**Trypanosoma cruzi Tc00.1047053506123.40, RNA helicase**

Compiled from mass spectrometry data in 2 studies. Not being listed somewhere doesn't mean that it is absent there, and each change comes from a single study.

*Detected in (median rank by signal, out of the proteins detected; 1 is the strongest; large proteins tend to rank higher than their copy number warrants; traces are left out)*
* amastigotes: #670 of 4700 (1 study)
* epimastigotes: #850 of 7500 (1 study)
* trypomastigotes: #1200 of 3400 (1 study)
* cultured cells: #1100 of 1900 (1 study)
* cultured cells: #1200 of 1900 (1 study)